## Bos taurus Dihydrodiol dehydrogenase 3 (P52898)

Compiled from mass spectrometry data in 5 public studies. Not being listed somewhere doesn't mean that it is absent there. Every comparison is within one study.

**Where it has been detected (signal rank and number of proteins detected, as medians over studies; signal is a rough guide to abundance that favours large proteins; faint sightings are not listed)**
• liver: rank 23 of 720 (1 study)
• soft palate epithelial cells (Bos taurus with Foot-and-mouth disease virus): rank 770 of 2400 (1 study)
• testis: rank 1800 of 4400 (1 study)
• kidney: rank 2400 of 5200 (1 study)

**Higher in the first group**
• small extracellular vesicles isolated by ultracentrifugation from foetal bovine serum | heat inactivation after EV depletion vs no heat inactivation | 3.9x (n=3)
• small extracellular vesicles isolated by ultracentrifugation from foetal bovine serum | heat inactivation after EV depletion vs heat inactivation before EV depletion | 2.7x (n=3)